## TGGT1_247450 C3H1-type domain-containing protein in Toxoplasma gondii

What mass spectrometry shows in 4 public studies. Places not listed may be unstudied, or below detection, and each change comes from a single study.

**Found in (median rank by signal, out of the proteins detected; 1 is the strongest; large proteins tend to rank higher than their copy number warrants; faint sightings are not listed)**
tachyzoites; #500 of 4400 (3 studies, 260 to 690)
cultured cells; #690 of 2600 (1 study)

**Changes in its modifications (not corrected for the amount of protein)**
S464 phosphorylation (TGGT1_247450): extracellular RH ΔKu80 Toxoplasma gondii tachyzoites harvested from human foreskin fibroblast cultures; RON13 knock-down complemented with wild-type RON13 vs complemented with catalytically dead RON13: 24× lower (n=4)